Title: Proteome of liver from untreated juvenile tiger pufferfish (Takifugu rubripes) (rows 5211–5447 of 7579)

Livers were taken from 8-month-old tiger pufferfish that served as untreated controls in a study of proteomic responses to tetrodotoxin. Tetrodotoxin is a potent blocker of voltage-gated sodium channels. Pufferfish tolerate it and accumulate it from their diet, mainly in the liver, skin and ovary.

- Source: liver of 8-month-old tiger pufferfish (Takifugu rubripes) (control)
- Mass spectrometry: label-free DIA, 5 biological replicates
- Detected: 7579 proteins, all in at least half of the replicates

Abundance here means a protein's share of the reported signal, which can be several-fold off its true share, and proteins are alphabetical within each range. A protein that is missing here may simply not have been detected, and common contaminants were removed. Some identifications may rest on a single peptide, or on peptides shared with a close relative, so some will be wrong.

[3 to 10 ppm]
A0A3B5JUV6 (Fibroblast growth factor (acidic) intracellular binding protein a); A0A3B5JY16 (3CxxC-type domain-containing protein); A0A3B5K047 (CD59 glycoprotein); A0A3B5K0L7 (Mitochondrial fission factor); A0A3B5KA46 (Ras association (RalGDS/AF-6) and pleckstrin homology domains 1b); A0A3B5KAE7 (FYN binding protein b); A0A3B5KHC5 (Transcription initiation factor IIB); A0A674M9F9 (long-chain-fatty-acid--CoA ligase); A0A674M9N6 (F-box domain-containing protein); A0A674M9Q5 (NACHT domain-containing protein); A0A674MAZ2 (Guanylate cyclase); A0A674MDG7 (Ubiquitin-conjugating enzyme E2R 2); A0A674MG57 (Diacylglycerol kinase); A0A674MI95 (Selenocysteine lyase); A0A674MJ50 (Nondiscriminating glutamyl-tRNA synthetase EARS2, mitochondrial); A0A674ML27 (PATJ crumbs cell polarity complex component); A0A674MMN0 (Sodium/hydrogen exchanger); A0A674MPA3 (Sulfatase modifying factor 1); A0A674MRH9 (Erbb2 interacting protein); A0A674MTZ8 (RNA binding motif protein 10); A0A674N2P1 (Neutral amino acid transporter 9); A0A674N9X4 (NACHT LRR and PYD domain-containing protein); A0A674NCY4 (Carnitine O-palmitoyltransferase 1, muscle isoform); A0A674NHS4 (Protein kinase C binding protein 1, like); A0A674NMI6 (Eukaryotic translation initiation factor 2D); A0A674NW36 (Cyclin-dependent kinase 7); A0A674P3V2 (NACHT domain-containing protein); A0A674PB07 (Negative elongation factor E); A0A674PCD4 (Focadhesin).
ABLIM2 (Actin binding LIM protein family member 2); akap17a (A-kinase anchoring protein 17A); akap9 (A-kinase anchoring protein 9); alg3 (Dol-P-Man:Man(5)GlcNAc(2)-PP-Dol alpha-1,3-mannosyltransferase); ANKZF1 (Ankyrin repeat and zinc finger peptidyl tRNA hydrolase 1); APP (Amyloid-beta A4 protein); aqp7 (Aquaporin 7); arl3 (ADP-ribosylation factor-like protein 3); ATG2A (Autophagy related 2A); atp5if1 (ATPase inhibitor, mitochondrial); atpaf2 (ATP synthase mitochondrial F1 complex assembly factor 2); baz1b (Bromodomain adjacent to zinc finger domain 1B); bin3 (Bridging integrator 3); BMPR2 (receptor protein serine/threonine kinase); bola1 (BolA family member 1); brip1 (BRCA1 interacting protein C-terminal helicase 1); c13h15orf48 (Chromosome 13 C15orf48 homolog); c15h17orf49 (Chromosome 15 C17orf49 homolog); c1h2orf49 (Ashwin); c8h11orf68 (Chromosome 11 open reading frame 68); CARMIL1 (Capping protein regulator and myosin 1 linker 1); CBLB (E3 ubiquitin-protein ligase CBL); CCNY (Cyclin Y); cd40 (CD40); ctnnal1 (Catenin alpha like 1); CUX1 (Protein CASP); daam1 (Dishevelled associated activator of morphogenesis 1); dazap1 (DAZ associated protein 1); DCAF1 (DDB1 and CUL4 associated factor 1).
dcp2 (Decapping mRNA 2); dcun1d4 (DCN1-like protein); ddx10 (ATP-dependent RNA helicase); dnajb14 (DnaJ homolog subfamily B member 14); DQX1 (DEAQ-box RNA dependent ATPase 1); dtd1 (D-aminoacyl-tRNA deacylase); ece2 (endothelin-converting enzyme 1); eef1akmt1 (EEF1A lysine methyltransferase 1); eef1aknmt (EEF1A lysine and N-terminal methyltransferase); ELMO1 (Engulfment and cell motility protein 1); ELOVL1 (Elongation of very long chain fatty acids protein 1); elp6 (Elongator complex protein 6); emc4 (ER membrane protein complex subunit 4); EVI5 (Ecotropic viral integration site 5); ext2 (Exostosin glycosyltransferase 2); FAM135B (Family with sequence similarity 135 member B); fcf1 (FCF1 rRNA-processing protein); FCSK (Fucose kinase); fmc1 (Protein FMC1 homolog); FOXO4 (Forkhead box O4); galns (N-acetylgalactosamine-6-sulfatase); GALNT10 (Polypeptide N-acetylgalactosaminyltransferase); GCC2 (GRIP and coiled-coil domain containing 2); GGA1 (Golgi associated, gamma adaptin ear containing, ARF binding protein 1); ggact (Gamma-glutamylaminecyclotransferase); gk (glycerol kinase); gla (Alpha-galactosidase); gnl2 (Nucleolar GTP-binding protein 2); gstcd (Glutathione S-transferase C-terminal domain-containing protein).
gtf2a1 (General transcription factor IIA subunit 1); H2RJE5 (Dynein light chain roadblock); H2SAD5 (Ig-like domain-containing protein); H2SB19 (COMM domain containing 8); H2SD43 (BRMS1 like transcriptional repressor b); H2SUC1 (WD repeat-containing protein 48); H2SZW5 (non-specific serine/threonine protein kinase); H2TE27 (Myelin protein zero-like 1 like); H2TKA1 (Cordon-bleu WH2 repeat protein); H2ULR3 (Ankyrin repeat domain 13A); H2V8G4 (AVL9 homolog (S. cerevisiase)); HLCS (Holocarboxylase synthetase); icam5 (Ig-like domain-containing protein); ints8 (Integrator complex subunit 8); ints9 (Integrator complex subunit 9); kdf1b (Keratinocyte differentiation factor 1b); kif1b (Kinesin family member 1B); leng8 (Leukocyte receptor cluster member 8); LOC101061169 (Beta-galactosidase-like); LOC101062161 (Plexin-A1); LOC101062854 (Vasodilator stimulated phosphoprotein a); LOC101062951 (RING-type E3 ubiquitin transferase); LOC101063092 (Vasorin-like); LOC101063713 (FUN14 domain-containing protein 2); LOC101064206 (Phospholipid-transporting ATPase); LOC101064358 (C-C motif chemokine 21-like); LOC101064949 (Triacylglycerol lipase); LOC101065072 (Ubiquitin-conjugating enzyme E2 Q2-like); LOC101065077 (Tyrosyl-DNA phosphodiesterase 2).
LOC101065289 (Glutathione hydrolase); LOC101065591 (Gasdermin-E-like); LOC101066087 (Transmembrane protein 87A-like); LOC101066188 (Peroxisomal N(1)-acetyl-spermine/spermidine oxidase-like); LOC101066353 (Collagen alpha-1(XVIII) chain-like); LOC101066456 (Ubiquitin-associated protein 2-like); LOC101066707 (Zinc finger FYVE domain-containing protein 16); LOC101067614 (Si:ch211-215k15.4); LOC101067722 (Msx2-interacting protein-like); LOC101069150 (Gamma-secretase subunit APH-1); LOC101069239 (U6 snRNA-associated Sm-like protein LSm1); LOC101069376 (E2 ubiquitin-conjugating enzyme); LOC101069528 (Solute carrier family 25 member 36-A-like); LOC101070346 (SOWAHA-C winged helix-turn-helix domain-containing protein); LOC101071071 (Vesicle-associated membrane protein 8); LOC101071548 (Uncharacterized LOC101071548); LOC101071646 (WASP actin nucleation promoting factor); LOC101071733 (Very-long-chain (3R)-3-hydroxyacyl-CoA dehydratase); LOC101071812 (Zinc finger FYVE domain-containing protein 1-like); LOC101071976 (RNA-binding protein 6-like); LOC101072008 (Ubiquitin domain-containing protein 1); LOC101072250 (phosphatidylinositol-3,4-bisphosphate 4-phosphatase); LOC101073248 (Bridging integrator 2-like); LOC101073585 (Pancreatic progenitor cell differentiation and proliferation factor a); LOC101073601 (Rab5 GDP/GTP exchange factor-like); LOC101073638 (Ubiquitin-conjugating enzyme E2 R1-like); LOC101074738 (Retinoblastoma-binding protein 5); LOC101074990 (Integrin alpha-M-like); LOC101075019 (tRNA 4-demethylwyosine synthase (AdoMet-dependent)).
LOC101075199 (Arf-GAP with SH3 domain, ANK repeat and PH domain-containing protein 2-like); LOC101075909 (non-specific protein-tyrosine kinase); LOC101076296 (Spermatid perinuclear RNA-binding protein); LOC101076381 (Gamma-interferon-inducible lysosomal thiol reductase); LOC101077666 (Cytochrome c oxidase subunit); LOC101077818 (Angiopoietin-related protein 3-like); LOC101077885 (Transporter); LOC101078918 (Phospholipid scramblase); LOC101078947 (Methyl-CpG-binding domain protein 3); LOC101079487 (RNA-binding protein 4-like); LOC101079692 (Transmembrane protein 184C); LOC101079882 (YTH domain-containing family protein); LOC101079890 (Eukaryotic translation initiation factor 4E-binding protein 1-like); LOC101080133 (Potassium channel subfamily K member); LOC105416730 (Zyxin); LOC105417494 (ATPase family AAA domain-containing protein 2-like); LOC105417758 (5'-(N(7)-methylguanosine 5'-triphospho)-[mRNA] hydrolase); LOC105419384 (Uncharacterized LOC105419384); LOC115246595 (Protein SCO2 homolog, mitochondrial-like); lyplal1 (palmitoyl-protein hydrolase); magi1 (Membrane associated guanylate kinase, WW and PDZ domain containing 1); map2k4 (mitogen-activated protein kinase kinase); map7d1b (MAP7 domain containing 1b); marco (Macrophage receptor with collagenous structure); MED16 (Mediator of RNA polymerase II transcription subunit 16); med23 (Mediator of RNA polymerase II transcription subunit 23); mettl3 (mRNA m(6)A methyltransferase); mnat1 (CDK-activating kinase assembly factor MAT1); mocs1 (Molybdenum cofactor synthesis 1).
mpzl3 (Myelin protein zero like 3); mrps15 (Small ribosomal subunit protein uS15m); NADH5 (NADH-ubiquinone oxidoreductase chain 5); ndufaf7 (Protein arginine methyltransferase NDUFAF7); nfkbie (NFKB inhibitor epsilon); NFX1 (Nuclear transcription factor, X-box binding 1); nkiras2 (NF-kappa-B inhibitor-interacting Ras-like protein 2); nop53 (Ribosome biogenesis protein NOP53); nudt8 (Nudix hydrolase 8); nup58 (Nucleoporin 58); PCM1 (Pericentriolar material 1 protein C-terminal domain-containing protein); pcnp (PEST proteolytic signal-containing nuclear protein); PDPR (Pyruvate dehydrogenase phosphatase regulatory subunit); pdrg1 (P53 and DNA damage regulated 1); phka2 (Phosphorylase b kinase regulatory subunit alpha, liver isoform); pi4k2b (Phosphatidylinositol 4-kinase type 2); pla2g15 (Lysosomal phospholipase A and acyltransferase); PLD2 (Phospholipase); pqbp1 (Polyglutamine-binding protein 1); prcc (Proline rich mitotic checkpoint control factor); PTK7 (Protein tyrosine kinase 7 (inactive)); ptrhd1 (peptidyl-tRNA hydrolase); rbm5 (RNA binding motif protein 5); rnf113a (Ring finger protein 113A); robo1 (Roundabout guidance receptor 1); RPRD2 (Threonine--tRNA ligase, cytoplasmic); RRM2 (Ribonucleoside-diphosphate reductase subunit M2); saraf (Store-operated calcium entry-associated regulatory factor); sfswap (Splicing factor SWAP).
sgsh (N-sulfoglucosamine sulfohydrolase); sh3kbp1 (SH3 domain containing kinase binding protein 1); SHROOM2 (Shroom family member 2); SLC23A2 (Solute carrier family 23 member 2); slc30a5 (Zinc transporter); slc37a1 (Solute carrier family 37 member 1); SLC38A10 (Solute carrier family 38 member 10); SLC4A4 (Anion exchange protein); sltm (SAFB like transcription modulator); smarcd1 (SWI/SNF related, matrix associated, actin dependent regulator of chromatin, subfamily d, member 1); smc6 (Structural maintenance of chromosomes protein 6); smg6 (Telomerase-binding protein EST1A); smim20 (Small integral membrane protein 20); smim4 (Small integral membrane protein 4); srf (Serum response factor); stau1 (Staufen double-stranded RNA binding protein 1); stx17 (Syntaxin 17); stx6 (Syntaxin-6); TBC1D8 (TBC1 domain family member 8); tecpr2 (Tectonin beta-propeller repeat containing 2); TEX264 (Testis-expressed protein 264-like); tfb1m (rRNA adenine N(6)-methyltransferase); tmem14a (Transmembrane protein 14A); tmub1 (Transmembrane and ubiquitin-like domain-containing protein 1); tns2 (Tensin 2); tspan6 (Tetraspanin); txndc15 (Thioredoxin domain containing 15); UBE2O (Ubiquitin conjugating enzyme E2 O); uri1 (URI1 prefoldin like chaperone).
vps37a (VPS37A subunit of ESCRT-I); wdr45b (WD repeat domain phosphoinositide-interacting protein 3); wdr74 (WD repeat domain 74); zgc:154075 (Zgc:154075); znf839 (C2H2-type domain-containing protein).